Sus scrofa 60S ribosomal protein L7a (RPL7A)

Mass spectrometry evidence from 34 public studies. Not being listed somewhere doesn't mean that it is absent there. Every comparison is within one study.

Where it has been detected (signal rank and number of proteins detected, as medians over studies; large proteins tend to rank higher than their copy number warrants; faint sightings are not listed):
  IPEC-J2 cells (Sus scrofa with Salmonella enterica) [rank 78 of 2100 (1 study)]
  stomach fundus [rank 89 of 2400 (1 study)]
  pituitary gland [rank 150 of 6400 (1 study)]
  IPEC-J2 cells [rank 94 of 2000 (1 study)]
  cecum [rank 130 of 3500 (1 study)]
  pancreas [rank 240 of 6500 (2 studies, 180 to 300)]
  stomach pylorus [rank 180 of 3000 (1 study)]
  peripheral blood mononuclear cells [rank 200 of 2800 (1 study)]
  proximal colon [rank 230 of 3500 (1 study)]
  articular cartilage [rank 91 of 520 (1 study)]
  ileum [rank 250 of 3300 (1 study)]
  jejunum [rank 260 of 3500 (1 study)]
  pancreatic ductal organoids [rank 410 of 8300 (1 study)]
  distal colon [rank 270 of 3200 (1 study)]
  left ventricle [rank 360 of 5000 (1 study)]
  duodenum [rank 320 of 3500 (1 study)]
  right ventricle [rank 400 of 5000 (1 study)]
  left atrium [rank 420 of 5200 (1 study)]
  right atrium [rank 430 of 5200 (1 study)]
  liver [rank 400 of 3700 (2 studies, 380 to 420)]
  jejunum (Sus scrofa domesticus with Porcine epidemic diarrhea virus) [rank 240 of 1300 (1 study)]
  jejunum [rank 260 of 1300 (1 study)]
  anterior pituitary cells [rank 630 of 6400 (1 study)]
  breast [rank 380 of 2200 (1 study)]
  airway leukocytes [rank 420 of 2400 (1 study)]
  caudate nucleus [rank 760 of 5100 (1 study)]
  kidney [rank 660 of 3300 (1 study)]
  granulosa cells [rank 710 of 3700 (2 studies, 630 to 780)]
  lung [rank 790 of 4200 (2 studies, 210 to 1400)]
  lung [rank 670 of 2800 (2 studies, 450 to 890)]
  oocytes [rank 540 of 1700 (1 study)]
  artery [rank 630 of 2100 (1 study)]
  heart [rank 700 of 2400 (1 study)]
  cerebral cortex [rank 980 of 4600 (1 study)]
  retina [rank 400 of 630 (2 studies, 400 to 410)]
  skeletal muscle [rank 900 of 3000 (1 study)]
  heart left ventricle [rank 1000 of 3500 (1 study)]
  lung upper lobe [rank 1000 of 2900 (1 study)]
  fermented sausage (Sus scrofa with Lactococcus lactis) [rank 940 of 1900 (1 study)]
  lung lower lobe [rank 1300 of 3200 (1 study)]

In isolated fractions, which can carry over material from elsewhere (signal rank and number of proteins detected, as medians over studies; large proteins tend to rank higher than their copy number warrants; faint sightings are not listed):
  small intestine, decellularized extracellular matrix [rank 72 of 730 (1 study)]
  small intestine, extracellular matrix [rank 72 of 700 (1 study)]
  liver, microsomes [rank 130 of 1800 (1 study)]
  stomach, decellularized extracellular matrix [rank 120 of 660 (1 study)]
  liver, microsomes [rank 230 of 1600 (1 study)]
  stomach, extracellular matrix [rank 150 of 560 (1 study)]
  gastric parietal cells, stimulation-associated vesicles [rank 440 of 2400 (1 study)]
  gastric parietal cells, tubulovesicles [rank 450 of 2400 (1 study)]